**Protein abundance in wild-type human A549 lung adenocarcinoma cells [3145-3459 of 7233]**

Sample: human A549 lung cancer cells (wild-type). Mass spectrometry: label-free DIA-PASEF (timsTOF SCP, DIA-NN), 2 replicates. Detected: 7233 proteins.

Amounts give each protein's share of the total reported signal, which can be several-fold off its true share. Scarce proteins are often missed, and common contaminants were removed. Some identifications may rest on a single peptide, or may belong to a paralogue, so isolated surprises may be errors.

| rank | symbol | accession | abundance (ppm) | seen in |
| --- | --- | --- | --- | --- |
| 3145 | RARS2 | Q5T160 | 50 | 2/2 |
| 3146 | LARP7 | Q4G0J3 | 50 | 2/2 |
| 3147 | CBSL | P0DN79 | 50 | 2/2 |
| 3148 | RBFOX3 | A6NFN3 | 50 | 2/2 |
| 3149 | MYBBP1A | Q9BQG0 | 50 | 2/2 |
| 3150 | POLR1E | Q9GZS1 | 50 | 2/2 |
| 3151 | SYNPO | Q8N3V7 | 50 | 2/2 |
| 3152 | AGO2 | Q9UKV8 | 49 | 2/2 |
| 3153 | NUP133 | Q8WUM0 | 49 | 2/2 |
| 3154 | VPS13C | Q709C8 | 49 | 2/2 |
| 3155 | RUFY1 | Q96T51 | 49 | 2/2 |
| 3156 | USP39 | Q53GS9 | 49 | 2/2 |
| 3157 | MTOR | P42345 | 49 | 2/2 |
| 3158 | NDUFA1 | O15239 | 49 | 2/2 |
| 3159 | DNAJB4 | Q9UDY4 | 49 | 2/2 |
| 3160 | ATG16L1 | Q676U5 | 49 | 2/2 |
| 3161 | HEXIM1 | O94992 | 49 | 2/2 |
| 3162 | NADK2 | Q4G0N4 | 49 | 2/2 |
| 3163 | M6PR | P20645 | 49 | 2/2 |
| 3164 | TBC1D23 | Q9NUY8 | 49 | 2/2 |
| 3165 | GTPBP10 | A4D1E9 | 49 | 2/2 |
| 3166 | SCYL1 | Q96KG9 | 49 | 2/2 |
| 3167 | LIG3 | P49916 | 49 | 2/2 |
| 3168 | GAPVD1 | Q14C86 | 49 | 2/2 |
| 3169 | PLEKHA7 | Q6IQ23 | 49 | 2/2 |
| 3170 | RAB5IF | Q9BUV8 | 49 | 2/2 |
| 3171 | POGLUT3 | Q7Z4H8 | 49 | 2/2 |
| 3172 | UBE3A | Q05086 | 49 | 2/2 |
| 3173 | LATS1 | O95835 | 49 | 1/2 |
| 3174 | CDC42BPB | Q9Y5S2 | 49 | 2/2 |
| 3175 | DMAC2L | Q99766 | 49 | 2/2 |
| 3176 | DMTN | Q08495 | 49 | 2/2 |
| 3177 | STAG2 | Q8N3U4 | 49 | 2/2 |
| 3178 | HSH2D | Q96JZ2 | 49 | 2/2 |
| 3179 | KCNB2 | Q92953 | 49 | 2/2 |
| 3180 | TTC4 | O95801 | 49 | 2/2 |
| 3181 | COMMD2 | Q86X83 | 49 | 2/2 |
| 3182 | SIPA1L3 | O60292 | 49 | 2/2 |
| 3183 | HACL1 | Q9UJ83 | 49 | 2/2 |
| 3184 | NOA1 | Q8NC60 | 49 | 2/2 |
| 3185 | SDCBP | O00560 | 49 | 2/2 |
| 3186 | CARS2 | Q9HA77 | 49 | 2/2 |
| 3187 | MRPS6 | P82932 | 49 | 2/2 |
| 3188 | OPLAH | O14841 | 49 | 2/2 |
| 3189 | PYGM | P11217 | 49 | 2/2 |
| 3190 | WDR4 | P57081 | 49 | 2/2 |
| 3191 | NAPG | Q99747 | 49 | 2/2 |
| 3192 | KLC4 | Q9NSK0 | 49 | 2/2 |
| 3193 | AGTPBP1 | Q9UPW5 | 49 | 2/2 |
| 3194 | NUMA1 | Q14980 | 49 | 2/2 |
| 3195 | IPO11 | Q9UI26 | 49 | 2/2 |
| 3196 | HDAC6 | Q9UBN7 | 49 | 2/2 |
| 3197 | CDH2 | P19022 | 48 | 2/2 |
| 3198 | ELP1 | O95163 | 48 | 2/2 |
| 3199 | NAGA | P17050 | 48 | 2/2 |
| 3200 | HGSNAT | Q68CP4 | 48 | 2/2 |
| 3201 | CARMIL1 | Q5VZK9 | 48 | 2/2 |
| 3202 | RAB23 | Q9ULC3 | 48 | 2/2 |
| 3203 | MRPL32 | Q9BYC8 | 48 | 2/2 |
| 3204 | DST | Q03001 | 48 | 2/2 |
| 3205 | GEMIN4 | P57678 | 48 | 2/2 |
| 3206 | POLR2G | P62487 | 48 | 2/2 |
| 3207 | PPM1F | P49593 | 48 | 2/2 |
| 3208 | RRAGA | Q7L523 | 48 | 2/2 |
| 3209 | PANK2 | Q9BZ23 | 48 | 2/2 |
| 3210 | CPSF2 | Q9P2I0 | 48 | 2/2 |
| 3211 | FADS2 | O95864 | 48 | 2/2 |
| 3212 | LSM14A | Q8ND56 | 48 | 2/2 |
| 3213 | CEND1 | Q8N111 | 48 | 2/2 |
| 3214 | HSPG2 | P98160 | 48 | 2/2 |
| 3215 | KIFC3 | Q9BVG8 | 48 | 2/2 |
| 3216 | TRABD | Q9H4I3 | 48 | 2/2 |
| 3217 | NSUN5 | Q96P11 | 48 | 2/2 |
| 3218 | HS2ST1 | Q7LGA3 | 48 | 2/2 |
| 3219 | DNAJC19 | Q96DA6 | 48 | 2/2 |
| 3220 | ITPK1 | Q13572 | 48 | 2/2 |
| 3221 | METTL2B | Q6P1Q9 | 48 | 2/2 |
| 3222 | PKN2 | Q16513 | 48 | 2/2 |
| 3223 | OXSM | Q9NWU1 | 48 | 2/2 |
| 3224 | SNW1 | Q13573 | 48 | 2/2 |
| 3225 | CUEDC2 | Q9H467 | 48 | 2/2 |
| 3226 | COA6 | Q5JTJ3 | 48 | 2/2 |
| 3227 | AAR2 | Q9Y312 | 48 | 2/2 |
| 3228 | ACSF2 | Q96CM8 | 48 | 2/2 |
| 3229 | PIN1 | Q13526 | 48 | 2/2 |
| 3230 | TRIP6 | Q15654 | 48 | 2/2 |
| 3231 | GET4 | Q7L5D6 | 48 | 2/2 |
| 3232 | PXMP2 | Q9NR77 | 48 | 2/2 |
| 3233 | CNN2 | Q99439 | 48 | 2/2 |
| 3234 | FRMD8 | Q9BZ67 | 48 | 2/2 |
| 3235 | AGBL3 | Q8NEM8 | 48 | 2/2 |
| 3236 | GPATCH8 | Q9UKJ3 | 48 | 2/2 |
| 3237 | ABHD10 | Q9NUJ1 | 48 | 2/2 |
| 3238 | SMC3 | Q9UQE7 | 48 | 2/2 |
| 3239 | DCUN1D5 | Q9BTE7 | 48 | 2/2 |
| 3240 | PTK2B | Q14289 | 48 | 2/2 |
| 3241 | NCSTN | Q92542 | 48 | 2/2 |
| 3242 | FASTKD3 | Q14CZ7 | 47 | 2/2 |
| 3243 | RUNX1T1 | Q06455 | 47 | 2/2 |
| 3244 | HSCB | Q8IWL3 | 47 | 2/2 |
| 3245 | TRMU | O75648 | 47 | 2/2 |
| 3246 | MMUT | P22033 | 47 | 2/2 |
| 3247 | APOL2 | Q9BQE5 | 47 | 2/2 |
| 3248 | EIF2B5 | Q13144 | 47 | 2/2 |
| 3249 | CSNK1G2 | P78368 | 47 | 2/2 |
| 3250 | PPP1R21 | Q6ZMI0 | 47 | 2/2 |
| 3251 | LUC7L3 | O95232 | 47 | 2/2 |
| 3252 | RNMT | O43148 | 47 | 2/2 |
| 3253 | ANXA8 | P13928 | 47 | 2/2 |
| 3254 | CDK3 | Q00526 | 47 | 1/2 |
| 3255 | MAPK9 | P45984 | 47 | 2/2 |
| 3256 | RAB27B | O00194 | 47 | 2/2 |
| 3257 | TMEM41B | Q5BJD5 | 47 | 2/2 |
| 3258 | EHHADH | Q08426 | 47 | 2/2 |
| 3259 | DOCK7 | Q96N67 | 47 | 2/2 |
| 3260 | ABCB6 | Q9NP58 | 47 | 2/2 |
| 3261 | SKIC3 | Q6PGP7 | 47 | 2/2 |
| 3262 | RABIF | P47224 | 47 | 2/2 |
| 3263 | MCRS1 | Q96EZ8 | 47 | 2/2 |
| 3264 | THYN1 | Q9P016 | 47 | 2/2 |
| 3265 | GGPS1 | O95749 | 47 | 2/2 |
| 3266 | NCS1 | P62166 | 47 | 2/2 |
| 3267 | SH3PXD2B | A1X283 | 47 | 2/2 |
| 3268 | CUTA | O60888 | 47 | 2/2 |
| 3269 | BPGM | P07738 | 47 | 2/2 |
| 3270 | MAPRE3 | Q9UPY8 | 47 | 2/2 |
| 3271 | PEX3 | P56589 | 47 | 2/2 |
| 3272 | TOP1 | P11387 | 47 | 2/2 |
| 3273 | PPP2R2D | Q66LE6 | 47 | 2/2 |
| 3274 | SLC30A5 | Q8TAD4 | 47 | 2/2 |
| 3275 | NELFB | Q8WX92 | 47 | 2/2 |
| 3276 | RILPL1 | Q5EBL4 | 46 | 2/2 |
| 3277 | SLC5A6 | Q9Y289 | 46 | 2/2 |
| 3278 | FAM177A1 | Q8N128 | 46 | 2/2 |
| 3279 | NPTN | Q9Y639 | 46 | 2/2 |
| 3280 | CYP20A1 | Q6UW02 | 46 | 2/2 |
| 3281 | HEPH | Q9BQS7 | 46 | 1/2 |
| 3282 | CCNYL1 | Q8N7R7 | 46 | 2/2 |
| 3283 | ALG13 | Q9NP73 | 46 | 2/2 |
| 3284 | NUP107 | P57740 | 46 | 2/2 |
| 3285 | NUDT4 | Q9NZJ9 | 46 | 2/2 |
| 3286 | DDX28 | Q9NUL7 | 46 | 2/2 |
| 3287 | SESN2 | P58004 | 46 | 2/2 |
| 3288 | DERA | Q9Y315 | 46 | 2/2 |
| 3289 | SEPTIN6 | Q14141 | 46 | 2/2 |
| 3290 | FPGT | O14772 | 46 | 2/2 |
| 3291 | ACSS2 | Q9NR19 | 46 | 2/2 |
| 3292 | UBE4A | Q14139 | 46 | 2/2 |
| 3293 | FXN | Q16595 | 46 | 2/2 |
| 3294 | ACYP2 | P14621 | 46 | 2/2 |
| 3295 | ATP6V1H | Q9UI12 | 46 | 2/2 |
| 3296 | EXOC8 | Q8IYI6 | 46 | 2/2 |
| 3297 | WDR48 | Q8TAF3 | 46 | 2/2 |
| 3298 | MT-ND5 | P03915 | 46 | 2/2 |
| 3299 | SH3GLB2 | Q9NR46 | 46 | 2/2 |
| 3300 | GOPC | Q9HD26 | 46 | 2/2 |
| 3301 | GLTP | Q9NZD2 | 46 | 2/2 |
| 3302 | KIAA1671 | Q9BY89 | 46 | 2/2 |
| 3303 | RAB4B | P61018 | 46 | 2/2 |
| 3304 | ADAM17 | P78536 | 46 | 2/2 |
| 3305 | QKI | Q96PU8 | 46 | 2/2 |
| 3306 | GAR1 | Q9NY12 | 46 | 2/2 |
| 3307 | CASP3 | P42574 | 46 | 2/2 |
| 3308 | WASL | O00401 | 46 | 2/2 |
| 3309 | PCCB | P05166 | 46 | 2/2 |
| 3310 | STARD10 | Q9Y365 | 46 | 2/2 |
| 3311 | RPL24 | P83731 | 46 | 2/2 |
| 3312 | ALDH1A2 | O94788 | 46 | 2/2 |
| 3313 | DMAC2 | Q9NW81 | 46 | 2/2 |
| 3314 | EFCAB7 | A8K855 | 46 | 1/2 |
| 3315 | PPL | O60437 | 46 | 2/2 |
| 3316 | NAA20 | P61599 | 46 | 2/2 |
| 3317 | DMXL1 | Q9Y485 | 46 | 2/2 |
| 3318 | MVD | P53602 | 46 | 2/2 |
| 3319 | TRIM37 | O94972 | 46 | 1/2 |
| 3320 | UBAP2 | Q5T6F2 | 46 | 2/2 |
| 3321 | AGL | P35573 | 46 | 2/2 |
| 3322 | RPP30 | P78346 | 46 | 2/2 |
| 3323 | PUM1 | Q14671 | 45 | 2/2 |
| 3324 | TGFBRAP1 | Q8WUH2 | 45 | 2/2 |
| 3325 | HEXIM2 | Q96MH2 | 45 | 2/2 |
| 3326 | TAP2 | Q03519 | 45 | 2/2 |
| 3327 | RIOX2 | Q8IUF8 | 45 | 2/2 |
| 3328 | PREPL | Q4J6C6 | 45 | 2/2 |
| 3329 | CYRIA | Q9H0Q0 | 45 | 2/2 |
| 3330 | METTL13 | Q8N6R0 | 45 | 2/2 |
| 3331 | CTAGE1 | Q96RT6 | 45 | 2/2 |
| 3332 | CREB1 | P16220 | 45 | 2/2 |
| 3333 | ATP2A3 | Q93084 | 45 | 2/2 |
| 3334 | ORC6 | Q9Y5N6 | 45 | 2/2 |
| 3335 | TELO2 | Q9Y4R8 | 45 | 2/2 |
| 3336 | MRPS10 | P82664 | 45 | 2/2 |
| 3337 | USE1 | Q9NZ43 | 45 | 2/2 |
| 3338 | AARS2 | Q5JTZ9 | 45 | 2/2 |
| 3339 | CKAP2 | Q8WWK9 | 45 | 1/2 |
| 3340 | KYAT3 | Q6YP21 | 45 | 2/2 |
| 3341 | RMDN3 | Q96TC7 | 45 | 2/2 |
| 3342 | ACTR10 | Q9NZ32 | 45 | 2/2 |
| 3343 | SLC25A36 | Q96CQ1 | 45 | 2/2 |
| 3344 | TSEN54 | Q7Z6J9 | 45 | 2/2 |
| 3345 | CHD5 | Q8TDI0 | 45 | 2/2 |
| 3346 | CNTROB | Q8N137 | 45 | 1/2 |
| 3347 | GLCE | O94923 | 45 | 2/2 |
| 3348 | ARMCX3 | Q9UH62 | 45 | 2/2 |
| 3349 | URI1 | O94763 | 45 | 2/2 |
| 3350 | ARHGEF10 | O15013 | 45 | 2/2 |
| 3351 | LAMA5 | O15230 | 45 | 2/2 |
| 3352 | L1CAM | P32004 | 45 | 2/2 |
| 3353 | SELENOT | P62341 | 45 | 2/2 |
| 3354 | NSUN4 | Q96CB9 | 45 | 2/2 |
| 3355 | UXS1 | Q8NBZ7 | 45 | 2/2 |
| 3356 | KIAA1191 | Q96A73 | 45 | 2/2 |
| 3357 | MOV10 | Q9HCE1 | 45 | 2/2 |
| 3358 | GABARAPL2 | P60520 | 45 | 2/2 |
| 3359 | ANXA8L1 | Q5VT79 | 45 | 2/2 |
| 3360 | GPRC5C | Q9NQ84 | 45 | 2/2 |
| 3361 | ABHD16A | O95870 | 45 | 2/2 |
| 3362 | EDC4 | Q6P2E9 | 45 | 2/2 |
| 3363 | EXOC1 | Q9NV70 | 45 | 2/2 |
| 3364 | CFAP298 | P57076 | 45 | 2/2 |
| 3365 | COX6B1 | P14854 | 45 | 2/2 |
| 3366 | SMAD2 | Q15796 | 45 | 2/2 |
| 3367 | PSIP1 | O75475 | 45 | 2/2 |
| 3368 | NCBP2 | P52298 | 45 | 2/2 |
| 3369 | NBEA | Q8NFP9 | 45 | 2/2 |
| 3370 | APP | P05067 | 44 | 2/2 |
| 3371 | GOLIM4 | O00461 | 44 | 2/2 |
| 3372 | ATP6V1E2 | Q96A05 | 44 | 2/2 |
| 3373 | WDR74 | Q6RFH5 | 44 | 2/2 |
| 3374 | PSMG4 | Q5JS54 | 44 | 2/2 |
| 3375 | CSNK1D | P48730 | 44 | 2/2 |
| 3376 | NUP37 | Q8NFH4 | 44 | 2/2 |
| 3377 | LHPP | Q9H008 | 44 | 2/2 |
| 3378 | ATP11A | P98196 | 44 | 1/2 |
| 3379 | HAUS6 | Q7Z4H7 | 44 | 2/2 |
| 3380 | PELP1 | Q8IZL8 | 44 | 2/2 |
| 3381 | NRBP1 | Q9UHY1 | 44 | 2/2 |
| 3382 | QSOX1 | O00391 | 44 | 2/2 |
| 3383 | DIP2B | Q9P265 | 44 | 2/2 |
| 3384 | NELFE | P18615 | 44 | 2/2 |
| 3385 | NEMF | O60524 | 44 | 2/2 |
| 3386 | NUP88 | Q99567 | 44 | 2/2 |
| 3387 | NT5C3A | Q9H0P0 | 44 | 2/2 |
| 3388 | FMR1 | Q06787 | 44 | 2/2 |
| 3389 | CIAO3 | Q9H6Q4 | 44 | 2/2 |
| 3390 | KHK | P50053 | 44 | 2/2 |
| 3391 | PLTP | P55058 | 44 | 2/2 |
| 3392 | SLC30A1 | Q9Y6M5 | 44 | 2/2 |
| 3393 | ZNF573 | Q86YE8 | 44 | 2/2 |
| 3394 | FHIP2A | Q5W0V3 | 44 | 2/2 |
| 3395 | MMAB | Q96EY8 | 44 | 2/2 |
| 3396 | NECAP1 | Q8NC96 | 44 | 2/2 |
| 3397 | SMG9 | Q9H0W8 | 44 | 2/2 |
| 3398 | FAT1 | Q14517 | 44 | 2/2 |
| 3399 | OAS3 | Q9Y6K5 | 44 | 2/2 |
| 3400 | RND3 | P61587 | 44 | 2/2 |
| 3401 | NUDCD3 | Q8IVD9 | 44 | 2/2 |
| 3402 | ACTR8 | Q9H981 | 44 | 2/2 |
| 3403 | MYADM | Q96S97 | 44 | 2/2 |
| 3404 | MFSD10 | Q14728 | 44 | 2/2 |
| 3405 | UQCC1 | Q9NVA1 | 44 | 2/2 |
| 3406 | VAMP8 | Q9BV40 | 44 | 2/2 |
| 3407 | BCAM | P50895 | 44 | 2/2 |
| 3408 | ERG28 | Q9UKR5 | 44 | 2/2 |
| 3409 | KDM3B | Q7LBC6 | 44 | 2/2 |
| 3410 | RPE | Q96AT9 | 44 | 2/2 |
| 3411 | VPS16 | Q9H269 | 44 | 2/2 |
| 3412 | BYSL | Q13895 | 44 | 2/2 |
| 3413 | ANXA13 | P27216 | 44 | 1/2 |
| 3414 | TMLHE | Q9NVH6 | 44 | 2/2 |
| 3415 | EEF1AKMT2 | Q5JPI9 | 44 | 2/2 |
| 3416 | DOCK5 | Q9H7D0 | 44 | 2/2 |
| 3417 | MTIF2 | P46199 | 44 | 2/2 |
| 3418 | CDC123 | O75794 | 44 | 2/2 |
| 3419 | GOLGA2 | Q08379 | 44 | 2/2 |
| 3420 | NDUFAF1 | Q9Y375 | 44 | 2/2 |
| 3421 | DNMBP | Q6XZF7 | 43 | 2/2 |
| 3422 | KDM1A | O60341 | 43 | 2/2 |
| 3423 | CEP350 | Q5VT06 | 43 | 2/2 |
| 3424 | MAPRE2 | Q15555 | 43 | 2/2 |
| 3425 | DNAH14 | Q0VDD8 | 43 | 2/2 |
| 3426 | GLT8D1 | Q68CQ7 | 43 | 2/2 |
| 3427 | SMYD5 | Q6GMV2 | 43 | 2/2 |
| 3428 | HPS6 | Q86YV9 | 43 | 2/2 |
| 3429 | TSC22D1 | Q15714 | 43 | 2/2 |
| 3430 | RBPMS | Q93062 | 43 | 2/2 |
| 3431 | GPC1 | P35052 | 43 | 2/2 |
| 3432 | PATL1 | Q86TB9 | 43 | 2/2 |
| 3433 | HSD17B7 | P56937 | 43 | 2/2 |
| 3434 | ELP2 | Q6IA86 | 43 | 2/2 |
| 3435 | FOXRED1 | Q96CU9 | 43 | 2/2 |
| 3436 | FOXK2 | Q01167 | 43 | 2/2 |
| 3437 | GEMIN2 | O14893 | 43 | 2/2 |
| 3438 | SART1 | O43290 | 43 | 2/2 |
| 3439 | STAT6 | P42226 | 43 | 2/2 |
| 3440 | FTO | Q9C0B1 | 43 | 2/2 |
| 3441 | AFG2A | Q8NB90 | 43 | 2/2 |
| 3442 | MAD1L1 | Q9Y6D9 | 43 | 2/2 |
| 3443 | KATNIP | O60303 | 43 | 2/2 |
| 3444 | DYSF | O75923 | 43 | 2/2 |
| 3445 | NEU1 | Q99519 | 43 | 2/2 |
| 3446 | MIA2 | Q96PC5 | 43 | 2/2 |
| 3447 | STARD9 | Q9P2P6 | 43 | 2/2 |
| 3448 | WDR43 | Q15061 | 43 | 2/2 |
| 3449 | YY1 | P25490 | 43 | 2/2 |
| 3450 | DHRS1 | Q96LJ7 | 43 | 2/2 |
| 3451 | NDUFA11 | Q86Y39 | 43 | 2/2 |
| 3452 | PDS5A | Q29RF7 | 43 | 2/2 |
| 3453 | MME | P08473 | 43 | 2/2 |
| 3454 | GTF2F2 | P13984 | 43 | 2/2 |
| 3455 | SIL1 | Q9H173 | 43 | 2/2 |
| 3456 | MIPEP | Q99797 | 43 | 2/2 |
| 3457 | SURF2 | Q15527 | 43 | 2/2 |
| 3458 | FAM114A2 | Q9NRY5 | 42 | 2/2 |
| 3459 | SRSF11 | Q05519 | 42 | 2/2 |